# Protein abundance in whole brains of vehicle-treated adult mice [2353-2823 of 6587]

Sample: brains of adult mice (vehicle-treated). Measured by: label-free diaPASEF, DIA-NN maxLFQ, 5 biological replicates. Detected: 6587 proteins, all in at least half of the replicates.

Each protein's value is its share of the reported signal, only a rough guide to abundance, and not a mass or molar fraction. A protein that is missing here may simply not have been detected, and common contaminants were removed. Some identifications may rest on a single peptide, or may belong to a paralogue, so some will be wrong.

Arhgap5 (Rho GTPase-activating protein 5): 55 ppm; Ndufb9 (NADH dehydrogenase [ubiquinone] 1 beta subcomplex subunit 9): 55 ppm; Srgap2/Srgap1 (SLIT-ROBO Rho GTPase-activating protein 2): 55 ppm; Kcnma1 (Calcium-activated potassium channel subunit alpha-1): 55 ppm; Atp6v1g1 (V-type proton ATPase subunit G 1): 55 ppm; Agap1 (Arf-GAP with GTPase, ANK repeat and PH domain-containing protein 1): 55 ppm; Tcerg1 (Transcription elongation regulator 1): 55 ppm; Kpna6/Kpna1 (Importin subunit alpha-7): 55 ppm; Ago2/Ago1 (Protein argonaute-2): 55 ppm; Cldn11 (Claudin-11): 55 ppm; Acbd3 (Golgi resident protein GCP60): 55 ppm; Xrn2 (5'-3' exoribonuclease 2): 55 ppm; Nkiras2 (NF-kappa-B inhibitor-interacting Ras-like protein 2): 55 ppm; Ctps1 (CTP synthase 1): 55 ppm; Pitpnm2 (Membrane-associated phosphatidylinositol transfer protein 2): 55 ppm; Txn2 (Thioredoxin, mitochondrial): 55 ppm; Clic1 (Chloride intracellular channel protein 1): 55 ppm; Ptgr3 (Prostaglandin reductase-3): 55 ppm; Vta1 (Vacuolar protein sorting-associated protein VTA1 homolog): 55 ppm; Coa6 (Cytochrome c oxidase assembly factor 6 homolog): 55 ppm; As3mt (Arsenite methyltransferase): 55 ppm; Tsnax (Translin-associated protein X): 55 ppm; Ppp1r3f (Protein phosphatase 1 regulatory subunit 3F): 55 ppm; Nucb2 (Nucleobindin-2): 54 ppm; Kifap3 (Kinesin-associated protein 3): 54 ppm; Naaa (N-acylethanolamine-hydrolyzing acid amidase): 54 ppm; Rps15 (Small ribosomal subunit protein uS19): 54 ppm; Slitrk1 (SLIT and NTRK-like protein 1): 54 ppm; Rbbp5 (Retinoblastoma-binding protein 5): 54 ppm; Cacna2d2 (Voltage-dependent calcium channel subunit alpha-2/delta-2): 54 ppm.
Tspan7 (Tetraspanin-7): 54 ppm; Q9CYS6 (Uncharacterized protein C2orf72 homolog): 54 ppm; Msrb2 (Methionine-R-sulfoxide reductase B2, mitochondrial): 54 ppm; Fez1 (Fasciculation and elongation protein zeta-1): 54 ppm; Ankrd34a (Ankyrin repeat domain 34A): 54 ppm; Cacna2d3 (Voltage-dependent calcium channel subunit alpha-2/delta-3): 54 ppm; Ggps1 (Geranylgeranyl pyrophosphate synthase): 54 ppm; Phaf1 (Phagosome assembly factor 1): 54 ppm; Myo18a (Unconventional myosin-XVIIIa): 54 ppm; Eif3f (Eukaryotic translation initiation factor 3 subunit F): 54 ppm; Trim9 (E3 ubiquitin-protein ligase TRIM9): 54 ppm; Nubp2 (Cytosolic Fe-S cluster assembly factor NUBP2): 54 ppm; Osbpl2 (Oxysterol-binding protein-related protein 2): 54 ppm; Mrpl44 (Large ribosomal subunit protein mL44): 54 ppm; Tbce (Tubulin-specific chaperone E): 54 ppm; Ehbp1 (EH domain-binding protein 1): 54 ppm; Ctsf (Cathepsin F): 54 ppm; Pon2 (Serum paraoxonase/arylesterase 2): 54 ppm; Shank3 (SH3 and multiple ankyrin repeat domains protein 3): 54 ppm; Zfr (Zinc finger RNA-binding protein): 54 ppm; Fgb (Fibrinogen beta chain): 54 ppm; Ctsa (Lysosomal protective protein): 53 ppm; Adgrl1 (Adhesion G protein-coupled receptor L1): 53 ppm; Lyrm4 (LYR motif-containing protein 4): 53 ppm; Washc5 (WASH complex subunit 5): 53 ppm; Rab22a/Rab31 (Ras-related protein Rab-22A): 53 ppm; Plxnd1 (Plexin-D1): 53 ppm; Commd3 (COMM domain-containing protein 3): 53 ppm; Grm5 (Metabotropic glutamate receptor 5): 53 ppm; Cluh (Clustered mitochondria protein homolog): 53 ppm.
Niban2 (Protein Niban 2): 53 ppm; Itm2c (Integral membrane protein 2C): 53 ppm; Ttpal (Alpha-tocopherol transfer protein-like): 53 ppm; Aktip (AKT-interacting protein): 53 ppm; Src (Proto-oncogene tyrosine-protein kinase Src): 53 ppm; Snx24 (Sorting nexin-24): 53 ppm; Fcsk (L-fucose kinase): 53 ppm; Snx27 (Sorting nexin-27): 53 ppm; Rab9a (Ras-related protein Rab-9A): 53 ppm; Rnmt (mRNA cap guanine-N(7) methyltransferase): 53 ppm; Pitpnb (Phosphatidylinositol transfer protein beta isoform): 53 ppm; Mtco2 (Cytochrome c oxidase subunit 2): 53 ppm; Anxa11 (Annexin A11): 53 ppm; Psmg1 (Proteasome assembly chaperone 1): 53 ppm; Zc3h7b (Zinc finger CCCH type containing 7B): 52 ppm; Gipc1 (PDZ domain-containing protein GIPC1): 52 ppm; Lsm8 (U6 snRNA-associated Sm-like protein LSm8): 52 ppm; Spryd4 (SPRY domain-containing protein 4): 52 ppm; Fkbp8 (Peptidyl-prolyl cis-trans isomerase FKBP8): 52 ppm; Rpl10a (Large ribosomal subunit protein uL1): 52 ppm; Paox (Peroxisomal N(1)-acetyl-spermine/spermidine oxidase): 52 ppm; Nrip2 (Nuclear receptor-interacting protein 2): 52 ppm; Pycr2 (Pyrroline-5-carboxylate reductase 2): 52 ppm; Lingo2/Lingo1 (Leucine-rich repeat and immunoglobulin-like domain-containing nogo receptor-interacting protein 2): 52 ppm; Dcaf8 (DDB1- and CUL4-associated factor 8): 52 ppm; Gpsm1 (G-protein-signaling modulator 1): 52 ppm; Adprh (ADP-ribosylhydrolase ARH1): 52 ppm; Agrn (Agrin): 52 ppm; Pcdh10 (Protocadherin 10): 52 ppm; Mast3 (Microtubule-associated serine/threonine-protein kinase 3): 52 ppm.
Syt2 (Synaptotagmin-2): 52 ppm; Slc8a1 (Sodium/calcium exchanger 1): 52 ppm; Ca8 (Carbonic anhydrase-related protein): 52 ppm; Tacc1 (Transforming acidic coiled-coil-containing protein 1): 52 ppm; Arfgef3 (Brefeldin A-inhibited guanine nucleotide-exchange protein 3): 52 ppm; Spart (Spartin): 52 ppm; Prrc2a (Protein PRRC2A): 52 ppm; Pick1 (PRKCA-binding protein): 52 ppm; Mix23 (Protein MIX23): 52 ppm; Kif21b/Kif21a (Kinesin-like protein KIF21B): 52 ppm; Cygb (Cytoglobin): 52 ppm; Cnpy4 (Protein canopy homolog 4): 52 ppm; Tanc2 (Protein TANC2): 52 ppm; Gtf2i (General transcription factor II-I): 52 ppm; Chmp6 (Charged multivesicular body protein 6): 52 ppm; Nhlrc2 (NHL repeat-containing protein 2): 52 ppm; Tmed7 (Transmembrane emp24 domain-containing protein 7): 52 ppm; Wasf3 (Actin-binding protein WASF3): 52 ppm; Cyp46a1 (Cholesterol 24-hydroxylase): 52 ppm; Ca11 (Carbonic anhydrase-related protein 11): 52 ppm; Aacs (Acetoacetyl-CoA synthetase): 52 ppm; Arhgap21 (Rho GTPase-activating protein 21): 52 ppm; Faah (Fatty-acid amide hydrolase 1): 52 ppm; Plxnb2 (Plexin-B2): 51 ppm; Trappc8 (Trafficking protein particle complex 8): 51 ppm; Dpy30 (Protein dpy-30 homolog): 51 ppm; H1-0 (Histone H1.0): 51 ppm; Trappc2l (Trafficking protein particle complex subunit 2-like protein): 51 ppm; Fhl1 (Four and a half LIM domains protein 1): 51 ppm; Rgs12 (Regulator of G-protein signaling 12): 51 ppm.
Brinp1 (BMP/retinoic acid-inducible neural-specific protein 1): 51 ppm; Cnpy3 (Protein canopy homolog 3): 51 ppm; Mrps12 (Small ribosomal subunit protein uS12m): 51 ppm; Plcd1 (1-phosphatidylinositol 4,5-bisphosphate phosphodiesterase delta-1): 51 ppm; Akt1/Akt3 (RAC-alpha serine/threonine-protein kinase): 51 ppm; Usp11 (Ubiquitin carboxyl-terminal hydrolase 11): 51 ppm; Serpina1b (Alpha-1-antitrypsin 1-2): 51 ppm; Fnta (Protein farnesyltransferase/geranylgeranyltransferase type-1 subunit alpha): 51 ppm; Bola1 (BolA-like protein 1): 51 ppm; Ndufs5 (NADH dehydrogenase [ubiquinone] iron-sulfur protein 5): 51 ppm; Scn9a (Sodium channel protein type 9 subunit alpha): 51 ppm; Anxa2 (Annexin A2): 51 ppm; Mrpl40 (Large ribosomal subunit protein mL40): 51 ppm; Myo1b (Unconventional myosin-Ib): 51 ppm; Myo1d (Unconventional myosin-Id): 51 ppm; Gde1 (Glycerophosphodiester phosphodiesterase 1): 51 ppm; Rrbp1 (Ribosome-binding protein 1): 51 ppm; F8a1 (40-kDa huntingtin-associated protein): 51 ppm; Rcn1 (Reticulocalbin-1): 51 ppm; Rcan2 (Calcipressin-2): 51 ppm; Chgb (Secretogranin-1): 51 ppm; Mtdh (Protein LYRIC): 50 ppm; Rab31 (Ras-related protein Rab-31): 50 ppm; Inf2 (Inverted formin-2): 50 ppm; Trappc11 (Trafficking protein particle complex subunit 11): 50 ppm; Exoc3 (Exocyst complex component 3): 50 ppm; Ap3m1 (AP-3 complex subunit mu-1): 50 ppm; Acp2 (Lysosomal acid phosphatase): 50 ppm; Ttr (Transthyretin): 50 ppm; Pabpn1 (Polyadenylate-binding protein 2): 50 ppm.
Copg1 (Coatomer subunit gamma-1): 50 ppm; Nudcd1 (NudC domain-containing protein 1): 50 ppm; Rps17 (Small ribosomal subunit protein eS17): 50 ppm; Lyplal1 (Lysophospholipase-like protein 1): 50 ppm; Nrdc (Nardilysin): 50 ppm; Tceal1 (Transcription elongation factor A protein-like 1): 50 ppm; Atl3 (Atlastin-3): 50 ppm; Arfgef2/Arfgef1 (Brefeldin A-inhibited guanine nucleotide-exchange protein 2): 50 ppm; Stk38l (Serine/threonine-protein kinase 38-like): 50 ppm; Skic8 (Superkiller complex protein 8): 50 ppm; Mob4 (MOB-like protein phocein): 50 ppm; Rab2b (Ras-related protein Rab-2B): 50 ppm; Cuta (Protein CutA): 50 ppm; Rpl22l1 (Ribosomal protein eL22-like 1): 50 ppm; Atp5f1e (ATP synthase F(1) complex subunit epsilon, mitochondrial): 50 ppm; Tmod1 (Tropomodulin-1): 50 ppm; Cacng8 (Voltage-dependent calcium channel gamma-8 subunit): 50 ppm; Kif13b (Kinesin family member 13B): 50 ppm; Uprt (Uracil phosphoribosyltransferase homolog): 50 ppm; Mrps6 (Small ribosomal subunit protein bS6m): 50 ppm; Dock7 (Dedicator of cytokinesis protein 7): 50 ppm; Fdxr (NADPH:adrenodoxin oxidoreductase, mitochondrial): 50 ppm; Dap3 (Small ribosomal subunit protein mS29): 49 ppm; Itgb8 (Integrin beta-8): 49 ppm; Terf2ip (Telomeric repeat-binding factor 2-interacting protein 1): 49 ppm; Ppp1r1a (Protein phosphatase 1 regulatory subunit 1A): 49 ppm; Cisd1 (CDGSH iron-sulfur domain-containing protein 1): 49 ppm; Wdr11 (WD repeat-containing protein 11): 49 ppm; Ppip5k1 (Inositol hexakisphosphate and diphosphoinositol-pentakisphosphate kinase 1): 49 ppm; Washc2 (WASH complex subunit 2): 49 ppm.
Sez6l (Seizure 6-like protein): 49 ppm; Glb1 (Beta-galactosidase): 49 ppm; Pja1 (E3 ubiquitin-protein ligase Praja-1): 49 ppm; Dcaf7 (DDB1- and CUL4-associated factor 7): 49 ppm; Rpl36a (Large ribosomal subunit protein eL42): 49 ppm; Zpr1 (Zinc finger protein ZPR1): 49 ppm; Tnpo1/Tnpo2 (Transportin-1): 49 ppm; Rbp1 (Retinol-binding protein 1): 49 ppm; Mrpl4 (Large ribosomal subunit protein uL4m): 49 ppm; Eif5b (Eukaryotic translation initiation factor 5B): 49 ppm; Uba5 (Ubiquitin-like modifier-activating enzyme 5): 49 ppm; Psme2 (Proteasome activator complex subunit 2): 49 ppm; Efl1 (Elongation factor-like GTPase 1): 49 ppm; Tagln2 (Transgelin-2): 49 ppm; Sarm1 (NAD(+) hydrolase SARM1): 49 ppm; Abcf2 (ATP-binding cassette sub-family F member 2): 49 ppm; Erc2/Erc1 (ERC protein 2): 49 ppm; Snrpf (Small nuclear ribonucleoprotein F): 49 ppm; Pcdh9 (Protocadherin 9): 49 ppm; Nck2 (Cytoplasmic protein NCK2): 49 ppm; Lamc1 (Laminin subunit gamma-1): 48 ppm; Hectd4 (HECT domain E3 ubiquitin protein ligase 4): 48 ppm; Abracl (Costars family protein ABRACL): 48 ppm; Fntb (Protein farnesyltransferase subunit beta): 48 ppm; Gfra2 (GDNF family receptor alpha-2): 48 ppm; Rab28 (Ras-related protein Rab-28): 48 ppm; Rdh11 (Retinol dehydrogenase 11): 48 ppm; Prune2 (Protein prune homolog 2): 48 ppm; Mars2 (Methionine--tRNA ligase, mitochondrial): 48 ppm; Pptc7 (Protein phosphatase PTC7 homolog): 48 ppm.
Memo1 (Protein MEMO1): 48 ppm; Ube4b (Ubiquitin conjugation factor E4 B): 48 ppm; Farp1 (FERM, ARHGEF and pleckstrin domain-containing protein 1): 48 ppm; Mtap (S-methyl-5'-thioadenosine phosphorylase): 48 ppm; Mtcl1/Mtcl3 (Microtubule cross-linking factor 1): 48 ppm; Egfr (Epidermal growth factor receptor): 48 ppm; Ca3 (Carbonic anhydrase 3): 48 ppm; Dis3l2 (DIS3-like exonuclease 2): 48 ppm; Nek9 (Serine/threonine-protein kinase Nek9): 48 ppm; Cept1 (Choline/ethanolaminephosphotransferase 1): 48 ppm; Capn5 (Calpain-5): 48 ppm; Ndufa6 (NADH dehydrogenase [ubiquinone] 1 alpha subcomplex subunit 6): 48 ppm; Acyp2 (Acylphosphatase-2): 48 ppm; Wwox (WW domain-containing oxidoreductase): 48 ppm; Sephs1 (Selenide, water dikinase 1): 48 ppm; Bcas3 (BCAS3 microtubule associated cell migration factor): 48 ppm; Cbl (E3 ubiquitin-protein ligase CBL): 48 ppm; Rftn2 (Raftlin-2): 48 ppm; Acsl4 (Long-chain-fatty-acid--CoA ligase 4): 48 ppm; Mrpl37 (Large ribosomal subunit protein mL37): 48 ppm; Prpf8 (Pre-mRNA-processing-splicing factor 8): 48 ppm; Tpr (Nucleoprotein TPR): 48 ppm; Fyn (Tyrosine-protein kinase Fyn): 48 ppm; Eif3m (Eukaryotic translation initiation factor 3 subunit M): 48 ppm; Prrc1 (Protein PRRC1): 48 ppm; Cstb (Cystatin-B): 48 ppm; Fam114a2 (Protein FAM114A2): 48 ppm; Rars2 (Probable arginine--tRNA ligase, mitochondrial): 48 ppm; Myh11/Myh9 (Myosin-11): 48 ppm; Podxl2 (Podocalyxin-like protein 2): 47 ppm.
Slc35f1 (Solute carrier family 35 member F1): 47 ppm; Rab4b (Ras-related protein Rab-4B): 47 ppm; Cep170b (Centrosomal protein of 170 kDa protein B): 47 ppm; Rad23a/Rad23b (UV excision repair protein RAD23 homolog A): 47 ppm; Luc7l3 (Luc7-like protein 3): 47 ppm; Svop (Synaptic vesicle 2-related protein): 47 ppm; Fmnl2 (Formin-like protein 2): 47 ppm; B9d1 (B9 domain-containing protein 1): 47 ppm; Fhip1b (FHF complex subunit HOOK-interacting protein 1B): 47 ppm; Tbc1d15 (TBC1 domain family member 15): 47 ppm; Nudt8 (Mitochondrial coenzyme A diphosphatase NUDT8): 47 ppm; Actn2 (Alpha-actinin-2): 47 ppm; Brox (BRO1 domain-containing protein BROX): 47 ppm; Elp2 (Elongator complex protein 2): 47 ppm; Rasgrf2 (Ras-specific guanine nucleotide-releasing factor 2): 47 ppm; Mtfp1 (Mitochondrial fission process protein 1): 47 ppm; Fbxw2 (F-box/WD repeat-containing protein 2): 47 ppm; Osbpl10 (Oxysterol-binding protein-related protein 10): 47 ppm; Mpped2 (Metallophosphoesterase MPPED2): 47 ppm; Rasa3 (Ras GTPase-activating protein 3): 47 ppm; Abraxas2 (BRISC complex subunit Abraxas 2): 47 ppm; Nudt4 (Diphosphoinositol polyphosphate phosphohydrolase 2): 47 ppm; Josd2 (Josephin-2): 47 ppm; Nudcd2 (NudC domain-containing protein 2): 47 ppm; Selenom (Selenoprotein M): 47 ppm; Pnpt1 (Polyribonucleotide nucleotidyltransferase 1, mitochondrial): 47 ppm; Cbr4 (3-oxoacyl-[acyl-carrier-protein] reductase): 47 ppm; Apod (Apolipoprotein D): 47 ppm; Tgfbrap1 (Transforming growth factor-beta receptor-associated protein 1): 47 ppm; Pfkfb2 (6-phosphofructo-2-kinase/fructose-2,6-bisphosphatase 2): 47 ppm.
Rgs7bp (Regulator of G-protein signaling 7-binding protein): 47 ppm; Cnksr2 (Connector enhancer of kinase suppressor of ras 2): 47 ppm; Hdac2 (Histone deacetylase 2): 47 ppm; Pfdn1 (Prefoldin subunit 1): 47 ppm; Fxn (Frataxin, mitochondrial): 47 ppm; Ube2r2 (Ubiquitin-conjugating enzyme E2 R2): 47 ppm; Srsf10 (Serine/arginine-rich splicing factor 10): 47 ppm; Clstn1 (Calsyntenin-1): 47 ppm; Uchl5 (Ubiquitin carboxyl-terminal hydrolase isozyme L5): 46 ppm; Ampd3 (AMP deaminase 3): 46 ppm; Sart3 (Spliceosome associated factor 3, U4/U6 recycling protein): 46 ppm; Cyp2d22 (Cytochrome P450): 46 ppm; Bles03 (UPF0696 protein C11orf68 homolog): 46 ppm; Galt (Galactose-1-phosphate uridylyltransferase): 46 ppm; Cadps2 (Calcium-dependent secretion activator 2): 46 ppm; Cdh11 (Cadherin-11): 46 ppm; Pik3r4 (Phosphoinositide 3-kinase regulatory subunit 4): 46 ppm; Serpinh1 (Serpin H1): 46 ppm; Lin7b/Lin7c/Lin7a (Protein lin-7 homolog B): 46 ppm; Abcc8 (ATP-binding cassette sub-family C member 8): 46 ppm; Cadm1 (Cell adhesion molecule 1): 46 ppm; Ilk (Scaffold protein ILK): 46 ppm; Ntaq1 (Protein N-terminal glutamine amidohydrolase): 46 ppm; Gria4 (Glutamate receptor 4): 46 ppm; Lpcat1 (Lysophosphatidylcholine acyltransferase 1): 46 ppm; Lnpep (Leucyl-cystinyl aminopeptidase): 46 ppm; Kbtbd11 (Kelch repeat and BTB domain-containing protein 11): 46 ppm; Rps29 (Small ribosomal subunit protein uS14): 46 ppm; Cspg5 (Chondroitin sulfate proteoglycan 5): 46 ppm; Erc1 (ELKS/Rab6-interacting/CAST family member 1): 46 ppm.
Mcm2 (DNA replication licensing factor MCM2): 46 ppm; Gtpbp1 (GTP-binding protein 1): 46 ppm; Gopc (Golgi-associated PDZ and coiled-coil motif-containing protein): 46 ppm; Spta1/Sptan1 (Spectrin alpha chain, erythrocytic 1): 46 ppm; Lysmd1 (LysM and putative peptidoglycan-binding domain-containing protein 1): 46 ppm; Cyb5b (Cytochrome b5 type B): 46 ppm; Snrnp200 (U5 small nuclear ribonucleoprotein 200 kDa helicase): 46 ppm; Gabarap (Gamma-aminobutyric acid receptor-associated protein): 46 ppm; Galk1 (Galactokinase): 46 ppm; Ccdc177 (Coiled-coil domain-containing protein 177): 45 ppm; Zswim8 (Zinc finger SWIM domain-containing protein 8): 45 ppm; Rbmxl1 (RNA binding motif protein, X-linked-like-1): 45 ppm; Cp (Ceruloplasmin): 45 ppm; Thrap3 (Thyroid hormone receptor-associated protein 3): 45 ppm; Hdac6 (Protein deacetylase HDAC6): 45 ppm; Pgap1 (GPI inositol-deacylase): 45 ppm; Ddx3x (ATP-dependent RNA helicase DDX3X): 45 ppm; Nudt2 (Bis(5'-nucleosyl)-tetraphosphatase [asymmetrical]): 45 ppm; Rasal2 (RAS protein activator like 2): 45 ppm; Agt (Angiotensinogen): 45 ppm; Dst (Dystonin): 45 ppm; Tra2b (Transformer-2 protein homolog beta): 45 ppm; Ric8a (Chaperone Ric-8A): 45 ppm; Ppp1cc (Serine/threonine-protein phosphatase PP1-gamma catalytic subunit): 45 ppm; Cdc5l (Cell division cycle 5-like protein): 45 ppm; Exoc7 (Exocyst complex component 7): 45 ppm; Dgkg (Diacylglycerol kinase gamma): 45 ppm; Ndufs7 (NADH dehydrogenase [ubiquinone] iron-sulfur protein 7, mitochondrial): 45 ppm; Tcp11l1 (T-complex protein 11-like protein 1): 45 ppm; Bcap31 (B-cell receptor-associated protein 31): 45 ppm.
Hikeshi (Protein Hikeshi): 45 ppm; Vgf (Neurosecretory protein VGF): 45 ppm; Ppp1r3g (Protein phosphatase 1 regulatory subunit 3G): 45 ppm; Usp10 (Ubiquitin carboxyl-terminal hydrolase 10): 45 ppm; Pde4a/Pde4d (3',5'-cyclic-AMP phosphodiesterase 4A): 45 ppm; Pcnp (PEST proteolytic signal-containing nuclear protein): 45 ppm; Rps6ka5 (Ribosomal protein S6 kinase alpha-5): 45 ppm; Wdr44 (WD repeat-containing protein 44): 45 ppm; Anln (Anillin): 45 ppm; Cacna1e (Voltage-dependent R-type calcium channel subunit alpha-1E): 45 ppm; Itfg1 (T-cell immunomodulatory protein): 45 ppm; Lin9 (Protein lin-9 homolog): 45 ppm; Gfpt1 (Glutamine--fructose-6-phosphate aminotransferase [isomerizing] 1): 45 ppm; Iqsec3 (IQ motif and SEC7 domain-containing protein 3): 45 ppm; Prkra (Interferon-inducible double-stranded RNA-dependent protein kinase activator A): 45 ppm; Kiaa1671 (Uncharacterized protein KIAA1671): 44 ppm; Lgi3 (Leucine-rich repeat LGI family member 3): 44 ppm; Dab2ip (Disabled homolog 2-interacting protein): 44 ppm; Tmpo (Lamina-associated polypeptide 2, isoforms alpha/zeta): 44 ppm; Nherf2 (Na(+)/H(+) exchange regulatory cofactor NHE-RF2): 44 ppm; Asap2 (Arf-GAP with SH3 domain, ANK repeat and PH domain-containing protein 2): 44 ppm; Serpinb6 (Serpin B6): 44 ppm; Neurl4 (Neuralized-like protein 4): 44 ppm; Rnf214 (RING finger protein 214): 44 ppm; Lmna (Prelamin-A/C): 44 ppm; Plekha1 (Pleckstrin homology domain-containing family A member 1): 44 ppm; Cdk14/Cdk16 (Cyclin-dependent kinase 14): 44 ppm; Mt1 (Metallothionein-1): 44 ppm; Bub3 (Mitotic checkpoint protein BUB3): 44 ppm; Dnaja3 (DnaJ homolog subfamily A member 3, mitochondrial): 44 ppm.
Hexa (Beta-hexosaminidase subunit alpha): 44 ppm; Ttc19 (Tetratricopeptide repeat protein 19, mitochondrial): 44 ppm; Clic4 (Chloride intracellular channel protein 4): 44 ppm; Cbs (Cystathionine beta-synthase): 44 ppm; Ktn1 (Kinectin): 44 ppm; Dgkh (Diacylglycerol kinase eta): 44 ppm; Eif2s2 (Eukaryotic translation initiation factor 2 subunit 2): 44 ppm; Idi1 (Isopentenyl-diphosphate Delta-isomerase 1): 44 ppm; Fga (Fibrinogen alpha chain): 44 ppm; Ubr3 (E3 ubiquitin-protein ligase UBR3): 44 ppm; Ccdc136 (Coiled-coil domain-containing protein 136): 44 ppm; Arhgef6/Arhgef7 (Rho guanine nucleotide exchange factor 6): 44 ppm; Aplp2 (Amyloid beta precursor like protein 2): 44 ppm; Vps18 (Vacuolar protein sorting-associated protein 18 homolog): 44 ppm; Mtmr12 (Myotubularin-related protein 12): 44 ppm; Gba2 (Non-lysosomal glucosylceramidase): 43 ppm; Mblac2 (Acyl-coenzyme A thioesterase MBLAC2): 43 ppm; Sgsm1 (Small G protein signaling modulator 1): 43 ppm; Cdh13 (Cadherin-13): 43 ppm; Eif2b4 (Translation initiation factor eIF2B subunit delta): 43 ppm; Uap1 (UDP-N-acetylhexosamine pyrophosphorylase): 43 ppm; Clcn6 (H(+)/Cl(-) exchange transporter 6): 43 ppm; Tuba8 (Tubulin alpha-8 chain): 43 ppm; Srprb (Signal recognition particle receptor subunit beta): 43 ppm; Sort1 (Sortilin): 43 ppm; Faim (Fas apoptotic inhibitory molecule 1): 43 ppm; Pycr3 (Pyrroline-5-carboxylate reductase 3): 43 ppm; Rps6ka2 (Ribosomal protein S6 kinase alpha-2): 43 ppm; Ddx23 (Probable ATP-dependent RNA helicase DDX23): 43 ppm; Rab24 (Ras-related protein Rab-24): 43 ppm.
Fsd1l (FSD1-like protein): 43 ppm; Gclm (Glutamate--cysteine ligase regulatory subunit): 43 ppm; Trappc2 (Trafficking protein particle complex subunit 2): 43 ppm; Mta2 (Metastasis-associated protein MTA2): 43 ppm; Mmab (Corrinoid adenosyltransferase MMAB): 43 ppm; Snx17 (Sorting nexin-17): 43 ppm; Sirt3 (NAD-dependent protein deacetylase sirtuin-3): 43 ppm; Acad8 (Isobutyryl-CoA dehydrogenase, mitochondrial): 43 ppm; Tns3 (Tensin-3): 43 ppm; Prex1 (Phosphatidylinositol 3,4,5-trisphosphate-dependent Rac exchanger 1 protein): 43 ppm; Cstf3 (Cleavage stimulation factor subunit 3): 43 ppm; Akr1b8 (Aldose reductase-related protein 2): 43 ppm; Tceal3 (Transcription elongation factor A protein-like 3): 43 ppm; Mbnl2 (Muscleblind-like protein 2): 43 ppm; Ttc38 (Tetratricopeptide repeat protein 38): 43 ppm; Mfn2 (Mitofusin-2): 43 ppm; Nt5c3b (7-methylguanosine phosphate-specific 5'-nucleotidase): 43 ppm; Lmtk3 (Serine/threonine-protein kinase LMTK3): 43 ppm; Mpp1 (55 kDa erythrocyte membrane protein): 43 ppm; Scn1b (Sodium channel regulatory subunit beta-1): 43 ppm; Prpf6 (Pre-mRNA-processing factor 6): 42 ppm; Mtmr9 (Myotubularin-related protein 9): 42 ppm; Maged1 (Melanoma-associated antigen D1): 42 ppm; Plcg1 (1-phosphatidylinositol 4,5-bisphosphate phosphodiesterase gamma-1): 42 ppm; Fmnl1 (Formin-like protein 1): 42 ppm; Pnpo (Pyridoxine-5'-phosphate oxidase): 42 ppm; Clcn3 (H(+)/Cl(-) exchange transporter 3): 42 ppm; Tor1aip1 (Torsin-1A-interacting protein 1): 42 ppm; Atp6v0a2/Atp6v0a1 (V-type proton ATPase 116 kDa subunit a 2): 42 ppm; Dag1 (Dystroglycan 1): 42 ppm.
Dhps (Deoxyhypusine synthase): 42 ppm; Dock3 (Dedicator of cytokinesis protein 3): 42 ppm; Omp (Olfactory marker protein): 42 ppm; Tex2 (Testis-expressed protein 2): 42 ppm; Itih3 (Inter-alpha-trypsin inhibitor heavy chain H3): 42 ppm; Snta1 (Alpha-1-syntrophin): 42 ppm; Vps37b (Vacuolar protein sorting-associated protein 37B): 42 ppm; Aspscr1 (Tether containing UBX domain for GLUT4): 42 ppm; Poglut1 (Protein O-glucosyltransferase 1): 42 ppm; Mrpl46 (Large ribosomal subunit protein mL46): 42 ppm; Arl1 (ADP-ribosylation factor-like protein 1): 42 ppm; Babam1 (BRISC and BRCA1-A complex member 1): 42 ppm; Morn4 (MORN repeat-containing protein 4): 42 ppm; Ewsr1 (RNA-binding protein EWS): 42 ppm; Apmap (Adipocyte plasma membrane-associated protein): 42 ppm; Elavl1 (ELAV-like protein 1): 42 ppm; Tmem132b (Transmembrane protein 132B): 42 ppm; Dguok (Deoxyguanosine kinase, mitochondrial): 42 ppm; Brinp2 (BMP/retinoic acid-inducible neural-specific protein 2): 42 ppm; Trappc9 (Trafficking protein particle complex subunit 9): 42 ppm; Nnt (NAD(P) transhydrogenase, mitochondrial): 42 ppm; Sf3a1 (Splicing factor 3A subunit 1): 42 ppm; Q9CPS8 (Small membrane A-kinase anchor protein): 42 ppm; Txn (Thioredoxin): 42 ppm; Gcn1 (Stalled ribosome sensor GCN1): 42 ppm; Cdc42bpa (Serine/threonine-protein kinase MRCK alpha): 42 ppm; Purg (Purine-rich element-binding protein gamma): 42 ppm; Naa25 (N-alpha-acetyltransferase 25, NatB auxiliary subunit): 42 ppm; Ube2q1 (Ubiquitin-conjugating enzyme E2 Q1): 42 ppm; Suox (Sulfite oxidase, mitochondrial): 42 ppm.
Sema4a (Semaphorin-4A): 42 ppm; Dmxl1 (DmX-like protein 1): 41 ppm; Fam131b (Protein FAM131B): 41 ppm; Ralbp1 (RalA-binding protein 1): 41 ppm; Ag2 (Uncharacterized protein C11orf96 homolog): 41 ppm; Clns1a (Methylosome subunit pICln): 41 ppm; Atox1 (Copper transport protein ATOX1): 41 ppm; Gstt1 (Glutathione S-transferase theta-1): 41 ppm; Cops8 (COP9 signalosome complex subunit 8): 41 ppm; Rprd1b (Regulation of nuclear pre-mRNA domain-containing protein 1B): 41 ppm; Ppef2 (Serine/threonine-protein phosphatase with EF-hands 2): 41 ppm; Them6 (Protein THEM6): 41 ppm; Hid1 (Protein HID1): 41 ppm; Pop1 (Processing of 1, ribonuclease P/MRP family, (S. cerevisiae)): 41 ppm; Preb (Guanine nucleotide-exchange factor SEC12): 41 ppm; Nell2 (Protein kinase C-binding protein NELL2): 41 ppm; Fam241b (Protein FAM241B): 41 ppm; Strbp (Spermatid perinuclear RNA-binding protein): 41 ppm; Tbc1d13 (TBC1 domain family member 13): 41 ppm; Wwp1/Itch (NEDD4-like E3 ubiquitin-protein ligase WWP1): 41 ppm, found in 4 of 5; Tesc (Calcineurin B homologous protein 3): 41 ppm.